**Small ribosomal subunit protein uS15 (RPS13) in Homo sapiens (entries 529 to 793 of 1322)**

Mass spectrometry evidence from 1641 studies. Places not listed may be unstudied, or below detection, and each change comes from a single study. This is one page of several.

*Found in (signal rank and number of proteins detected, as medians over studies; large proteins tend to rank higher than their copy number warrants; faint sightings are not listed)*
LNCaP-abl cells; rank 250 of 1900 (1 study)
dental pulp stem cells; rank 380 of 4400 (1 study)
HPAC cells; rank 290 of 2400 (3 studies, 220 to 520)
SK-N-SH cells (Homo sapiens with Severe acute respiratory syndrome coronavirus 2); rank 400 of 4600 (1 study)
ovarian carcinoma; rank 390 of 4400 (1 study)
iPSC-derived dopaminergic neurons; rank 550 of 8800 (1 study)
urothelial cells (Homo sapiens with BK polyomavirus); rank 510 of 7500 (1 study)
786-O cells; rank 240 of 1600 (3 studies, 160 to 420)
lung tumor; rank 410 of 4700 (5 studies, 200 to 1200)
urothelial cells; rank 520 of 7500 (1 study)
duodenum; rank 220 of 1300 (2 studies, 170 to 270)
granulosa cells; rank 380 of 4000 (4 studies, 160 to 1000)
Panc 10.05 cells; rank 440 of 5500 (1 study)
MCF7-TR cells; rank 220 of 1300 (1 study)
UMRC-2 cells; rank 300 of 2400 (1 study)
ovary; rank 360 of 3600 (2 studies, 330 to 400)
HGEK-16 gingival keratinocytes (Homo sapiens with Aggregatibacter aphrophilus with Aggregatibacter actinomycetemcomitans); rank 350 of 3300 (1 study)
gastric tumor stroma; rank 240 of 1500 (1 study)
A549 cells (Homo sapiens with Human adenovirus C serotype 5); rank 460 of 5600 (1 study)
MOLT-4 cells; rank 460 of 5600 (2 studies, 330 to 580)
lateral ganglionic eminence; rank 170 of 770 (1 study)
Capan-2 cells; rank 300 of 2400 (3 studies, 240 to 330)
ALL-SIL cells; rank 350 of 3300 (1 study)
frontal lobe; rank 340 of 3000 (1 study)
LOUCY cells; rank 380 of 3600 (1 study)
kidney tubular epithelial cells; rank 600 of 9200 (1 study)
liver spheroids; rank 380 of 3700 (2 studies)
neuroblastoma cells; rank 250 of 1600 (3 studies, 200 to 940)
Hep3B2.1-7 cells; rank 510 of 6600 (1 study)
organotypic epidermis; rank 520 of 6700 (1 study)
CFPAC-1 cells; rank 300 of 2200 (2 studies)
HaCaT cells; rank 310 of 2300 (10 studies, middle half 140 to 470)
liver microtissues; rank 230 of 1300 (1 study)
NCI-H1568 cells; rank 540 of 7200 (1 study)
articular cartilage; rank 400 of 3800 (2 studies, 230 to 570)
Huh7 cells (Homo sapiens with Zika virus); rank 280 of 1800 (1 study)
endometrial stromal cells; rank 230 of 1300 (1 study)
fibroblasts (Homo sapiens with human cytomegalovirus); rank 530 of 6600 (1 study)
thoracic aorta; rank 540 of 6800 (1 study)
primary hepatocytes; rank 460 of 4900 (3 studies, 280 to 520)
NCI-H838 cells; rank 370 of 3100 (1 study)
N/TERT-1 keratinocytes; rank 550 of 6900 (1 study)
C-33 A cells; rank 240 of 1400 (1 study)
tonsil; rank 400 of 3600 (2 studies, 330 to 460)
HGEK-16 gingival keratinocytes (Homo sapiens with Aggregatibacter aphrophilus); rank 380 of 3300 (1 study)
Ewing sarcoma xenograft tumors (Homo sapiens with Mus musculus); rank 500 of 5600 (1 study)
keratinocytes; rank 430 of 4100 (6 studies, 220 to 1000)
HD-MB03 cells; rank 440 of 4300 (2 studies, 100 to 780)
dentate gyrus; rank 470 of 4900 (1 study)
thymus; rank 370 of 3100 (1 study)
cancer cell lines; rank 560 of 6900 (2 studies, 420 to 710)
C-28/I2 cells; rank 420 of 3800 (1 study)
intervertebral disc; rank 250 of 1400 (1 study)
striatum; rank 200 of 840 (1 study)
skin dermal-epidermal junction; rank 210 of 920 (1 study)
Caki-1 cells; rank 320 of 2200 (3 studies, 240 to 330)
HFFF2 cells (Homo sapiens with Human betaherpesvirus 5); rank 560 of 6800 (1 study)
pancreatic neuroendocrine neoplasm; rank 570 of 7000 (1 study)
NUGC-4 cells; rank 330 of 2300 (1 study)
stem cell-derived cardiomyocyte aggregates; rank 430 of 4000 (1 study)
renal proximal tubular epithelial cells; rank 600 of 7500 (1 study)
MDA-MB-436 cells; rank 280 of 1600 (1 study)
cortical neurons; rank 320 of 2200 (1 study)
olfactory mucosa; rank 400 of 3300 (1 study)
menstrual blood-derived mesenchymal stem cells; rank 250 of 1300 (1 study)
hepatocytes; rank 420 of 3500 (7 studies, 290 to 600)
peripheral blood mononuclear cells; rank 540 of 5900 (5 studies, 280 to 1500)
SW480 and SW620 cells; rank 420 of 3700 (1 study)
HK-2 cells (Homo sapiens with Severe acute respiratory syndrome coronavirus 2); rank 460 of 4300 (1 study)
SNU-387 cells; rank 560 of 6300 (2 studies, 93 to 1000)
KARPAS-45 cells; rank 410 of 3400 (1 study)
RD cells (Homo sapiens with Enterovirus A71); rank 360 of 2600 (1 study)
spleen; rank 400 of 3200 (1 study)
iPSC-derived neural stem cells (Homo sapiens with Zika virus); rank 270 of 1500 (1 study)
Huh7 cells (Homo sapiens with Dengue virus); rank 300 of 1800 (1 study)
KM12L4a cells; rank 530 of 5600 (1 study)
paraganglioma; rank 420 of 3500 (1 study)
ascending colon; rank 340 of 2300 (1 study)
A673 cells; rank 560 of 5900 (2 studies, 250 to 860)
cortical organoids; rank 500 of 4800 (5 studies, 280 to 1300)
iPSC-derived neural stem cells (Homo sapiens with Dengue virus); rank 280 of 1500 (1 study)
HFFF-TERT fibroblasts (Homo sapiens with human cytomegalovirus); rank 550 of 5800 (1 study)
semen; rank 310 of 1800 (1 study)
renal proximal tubular epithelial cells (Homo sapiens with BK polyomavirus); rank 640 of 7500 (1 study)
placental villi; rank 420 of 3200 (1 study)
CA1 region of hippocampus; rank 540 of 5300 (1 study)
HFFF-TERT fibroblasts; rank 610 of 6900 (2 studies, 460 to 770)
HFFF-TERT fibroblasts (Homo sapiens with Vaccinia virus); rank 620 of 6900 (2 studies, 460 to 770)
liver; rank 500 of 4700 (21 studies, middle half 380 to 730)
AC16 cells (Homo sapiens with Severe acute respiratory syndrome coronavirus 2); rank 490 of 4400 (1 study)
medial ganglionic eminence; rank 200 of 760 (1 study)
fibroblastic foci; rank 330 of 2000 (2 studies, 120 to 550)
brown adipocytes; rank 420 of 3100 (1 study)
osteosarcoma cells; rank 630 of 7100 (1 study)
craniopharyngioma; rank 450 of 3600 (1 study)
D283 Med cells; rank 740 of 9600 (1 study)
DKFZ-BT40 cells; rank 570 of 5600 (1 study)
BeWo b30 cells; rank 480 of 4000 (1 study)
monocytes; rank 420 of 2900 (4 studies, 240 to 1000)
honeycomb cyst airway; rank 460 of 3500 (1 study)
perirhinal cortex; rank 540 of 4900 (1 study)
dorsal subventricular zone; rank 220 of 770 (1 study)
amnion; rank 360 of 2100 (1 study)
glioblastoma; rank 460 of 3400 (8 studies, middle half 170 to 520)
glioblastoma stem cells; rank 430 of 2900 (2 studies, 310 to 540)
lymph node; rank 350 of 2000 (1 study)
myocardium; rank 420 of 2800 (1 study)
gingiva; rank 300 of 1400 (1 study)
midbrain organoids; rank 630 of 6300 (1 study)
KMS-34 cells; rank 550 of 4700 (1 study)
circulating osteoprogenitor cells; rank 430 of 2900 (1 study)
bronchoalveolar lavage fluid; rank 540 of 4600 (1 study)
monocyte-derived mature dendritic cells; rank 500 of 3900 (1 study)
monocyte-derived mature dendritic cells (Homo sapiens with Human alphaherpesvirus 2); rank 510 of 3900 (1 study)
podocytes; rank 420 of 2700 (2 studies, 200 to 640)
HCT-15 cells; rank 630 of 5900 (2 studies, 120 to 1100)
HFFF-TERT fibroblasts (Homo sapiens with Human betaherpesvirus 5); rank 680 of 7000 (2 studies, 470 to 900)
451Lu cells; rank 520 of 4000 (1 study)
bone marrow leukemic blasts; rank 380 of 2200 (1 study)
mature monocyte-derived dendritic cells; rank 510 of 3800 (1 study)
HFFF2 cells; rank 670 of 6700 (1 study)
lung; rank 470 of 3200 (10 studies, middle half 350 to 540)
HaCaT cells (Homo sapiens with Human alphaherpesvirus 1); rank 630 of 5800 (1 study)
intestinal epithelial cell monolayers; rank 610 of 5500 (1 study)
PeTa cells; rank 500 of 3700 (1 study)
monocyte-derived macrophages; rank 520 of 3900 (10 studies, middle half 380 to 870)
cerebellar cortex; rank 230 of 790 (1 study)
tumor; rank 660 of 6200 (1 study)
T2 cells; rank 580 of 4700 (1 study)
coronary artery smooth muscle cells; rank 510 of 3600 (2 studies, 300 to 710)
jejunal enterocytes; rank 660 of 6200 (1 study)
cerebellar white matter; rank 250 of 890 (1 study)
monocyte-derived mature dendritic cells (Homo sapiens with Human alphaherpesvirus 1); rank 530 of 3900 (1 study)
hepatocyte spheroids; rank 480 of 3200 (3 studies, 290 to 670)
terminal ileum; rank 340 of 1500 (1 study)
sonicate fluid; rank 450 of 2700 (1 study)
mature monocyte-derived dendritic cells (Homo sapiens with human herpesvirus 1); rank 530 of 3800 (1 study)
mature monocyte-derived dendritic cells (Homo sapiens with human herpesvirus 2); rank 540 of 3800 (1 study)
skin mast cells; rank 470 of 2900 (1 study)
glomerulus; rank 380 of 1800 (5 studies, 260 to 790)
subplate; rank 260 of 830 (1 study)
prostate; rank 450 of 2500 (4 studies, 220 to 900)
endometrial organoids; rank 290 of 1100 (1 study)
HGEK-16 gingival keratinocytes (Homo sapiens with Aggregatibacter actinomycetemcomitans); rank 530 of 3300 (1 study)
WM989-A6-G3 cells; rank 160 of 280 (1 study)
pancreatic tumor stroma; rank 400 of 1900 (1 study)
pancreatic tumor; rank 660 of 5100 (4 studies, 350 to 1500)
medulloblastoma; rank 810 of 7700 (2 studies, 340 to 1300)
intracellular in epithelial cells (Pseudomonas aeruginosa with Homo sapiens); rank 600 of 4200 (1 study)
pancreatic ductal adenocarcinoma cells; rank 350 of 1400 (1 study)
entorhinal cortex; rank 650 of 4800 (1 study)
lung airway cells; rank 360 of 1500 (1 study)
tumor-associated macrophages; rank 640 of 4700 (2 studies, 280 to 1000)
bladder cancer cell lines; rank 650 of 4900 (1 study)
buccal epithelial cells; rank 200 of 440 (1 study)
iPSC-derived neuronal cells; rank 820 of 7600 (1 study)
thyroid; rank 420 of 1900 (3 studies, 250 to 530)
SW1990 cells; rank 790 of 7000 (1 study)
interventricular septum; rank 700 of 5400 (1 study)
monocyte-derived dendritic cells; rank 440 of 2100 (1 study)
SNU-475 cells; rank 310 of 1000 (1 study)
germinal vesicle oocytes; rank 740 of 6000 (1 study)
colon mucosa; rank 590 of 3700 (4 studies, 460 to 800)
CHP-212 cells; rank 420 of 1900 (1 study)
trigeminal ganglion; rank 460 of 2300 (1 study)
glomeruli; rank 390 of 1600 (3 studies, 230 to 490)
mesangial cells; rank 810 of 6800 (1 study)
SiHa cells; rank 380 of 1400 (1 study)
osteoblasts; rank 840 of 7100 (1 study)
B cells; rank 540 of 2900 (3 studies, 200 to 1300)
MCF7 and T47D cells; rank 870 of 7400 (1 study)
embryoid bodies; rank 860 of 7200 (1 study)
subcutaneous adipose tissue; rank 630 of 3900 (3 studies, 600 to 850)
pancreatic stroma; rank 450 of 2000 (1 study)
synovial fibroblasts; rank 650 of 4100 (2 studies, 360 to 930)
epithelium overlying fibroblastic foci; rank 510 of 2500 (1 study)
epidermal keratinocytes; rank 560 of 2900 (3 studies, 130 to 650)
MEL202 R625G-DEG cells; rank 910 of 7900 (1 study)
breast; rank 490 of 2300 (6 studies, 340 to 740)
iPSC-derived skeletal muscle cells; rank 350 of 1200 (1 study)
EBC-1 cells; rank 730 of 5000 (2 studies, 330 to 1100)
placental villi (Homo sapiens with Zika virus); rank 590 of 3200 (1 study)
urothelial tumor cells; rank 640 of 3700 (1 study)
brain; rank 720 of 4700 (5 studies, 450 to 1300)
hepatocyte-like cells; rank 610 of 3300 (1 study)
skin; rank 520 of 2400 (14 studies, middle half 250 to 720)
sensorimotor cortex; rank 600 of 3200 (1 study)
heart; rank 560 of 2800 (5 studies, 470 to 1100)
THP-1 macrophages (Homo sapiens with Vaccinia virus); rank 920 of 7200 (1 study)
GP2d cells; rank 850 of 6200 (1 study)
urinary bladder; rank 600 of 3100 (2 studies, 440 to 760)
A549-hACE2 cells (Homo sapiens with Severe acute respiratory syndrome coronavirus 2); rank 890 of 6700 (1 study)
DKFZ-BT66 cells; rank 830 of 5700 (1 study)
ovarian clear cell carcinoma cells; rank 860 of 6100 (1 study)
high-grade glioma; rank 650 of 3500 (2 studies, 440 to 860)
cartilage chondrocytes; rank 610 of 3100 (1 study)
outer foreskin; rank 270 of 600 (1 study)
urothelial tumoroids; rank 680 of 3800 (1 study)
middle temporal gyrus; rank 630 of 3200 (1 study)
vestibular schwannoma; rank 260 of 530 (1 study)
A549-hACE2 cells; rank 910 of 6700 (1 study)
macrophages; rank 670 of 3600 (2 studies, 250 to 1100)
iPSC-derived cortical neurons; rank 830 of 5500 (2 studies, 190 to 1500)
adipocytes; rank 690 of 3700 (2 studies, 460 to 920)
kidney tubules; rank 800 of 5000 (1 study)
appendix; rank 510 of 2000 (1 study)
coronary artery; rank 340 of 880 (1 study)
visceral adipose tissue; rank 560 of 2400 (2 studies, 540 to 580)
bone marrow-derived mesenchymal stromal cells; rank 290 of 650 (1 study)
pleura; rank 850 of 5500 (1 study)
WI-38 cells; rank 580 of 2500 (1 study)
acute myeloid leukemia cells; rank 760 of 4300 (1 study)
abdominal aorta; rank 290 of 600 (1 study)
iPSC-derived cardioids; rank 790 of 4600 (1 study)
thrombus; rank 560 of 2300 (1 study)
placenta; rank 520 of 2000 (2 studies, 490 to 550)
RC-K8 cells; rank 1000 of 7800 (1 study)
carotid atherosclerotic plaque; rank 650 of 3000 (2 studies, 350 to 950)
SNU-C5 cells (Homo sapiens with Escherichia coli); rank 1100 of 9100 (1 study)
temporal cortex; rank 820 of 4800 (2 studies, 740 to 900)
small airway; rank 610 of 2600 (1 study)
kidney; rank 660 of 3100 (8 studies, middle half 570 to 1000)
adrenal medulla; rank 590 of 2400 (1 study)
fibroblasts (Homo sapiens with Murine respirovirus); rank 1000 of 7300 (1 study)
left ventricle; rank 860 of 5000 (5 studies, 680 to 1600)
inner foreskin; rank 290 of 580 (1 study)
temporal artery; rank 790 of 4200 (1 study)
endothelial cells; rank 630 of 2700 (2 studies, 140 to 1100)
meningioma; rank 490 of 1600 (2 studies, 480 to 510)
1BR3-hTERT cells; rank 1100 of 7400 (1 study)
1411H cells; rank 560 of 2100 (1 study)
ileal surface epithelium; rank 400 of 1100 (1 study)
cervical squamous cell carcinoma cells; rank 980 of 6300 (1 study)
retina; rank 790 of 4100 (2 studies, 550 to 1000)
Huh7 cells (Homo sapiens with Poliovirus); rank 520 of 1800 (1 study)
alveolar type 2 epithelial cells; rank 630 of 2600 (1 study)
RT-112 cells; rank 630 of 2600 (2 studies, 410 to 860)
iPS cells; rank 720 of 3400 (5 studies, 43 to 1000)
cerebral cortex; rank 850 of 4600 (6 studies, 160 to 1100)
muscle-tendon tissue; rank 700 of 3000 (1 study)
SNU-C5 cells; rank 1100 of 8000 (1 study)
tubulointerstitium; rank 460 of 1300 (1 study)
VM-Cub-1 cells; rank 630 of 2400 (1 study)
uterine fluid; rank 640 of 2400 (1 study)
soleus muscle; rank 780 of 3600 (1 study)
chorionic villi; rank 510 of 1500 (1 study)
BT12 cells; rank 630 of 2400 (1 study)
anus; rank 670 of 2600 (1 study)
kidney cortex; rank 740 of 3100 (3 studies, 41 to 830)
left ventricle myocardium; rank 570 of 1800 (2 studies, 350 to 790)
neutrophils; rank 730 of 3000 (4 studies, 130 to 1000)
medulla-derived Silk-Ovarioids; rank 320 of 580 (1 study)
heart left ventricle; rank 880 of 4300 (4 studies, 540 to 1400)
HCCLM3 cells; rank 1000 of 5800 (1 study)
tear fluid; rank 750 of 3000 (5 studies, 610 to 1000)
skeletal muscle; rank 650 of 2300 (14 studies, middle half 540 to 840)
hair shaft; rank 290 of 440 (1 study)
UPMD2 cells; rank 770 of 3200 (1 study)
cortex-derived Silk-Ovarioids; rank 330 of 580 (1 study)
metastatic pancreatic ductal adenocarcinoma tumor; rank 1200 of 7000 (1 study)
PANC-1 and stellate cell co-culture; rank 650 of 2200 (1 study)
2-cell embryo; rank 1100 of 6100 (1 study)
Tig120 fibroblasts; rank 820 of 3500 (1 study)
trophoblast stem cells; rank 1000 of 5200 (2 studies, 74 to 2000)
brainstem; rank 900 of 4000 (1 study)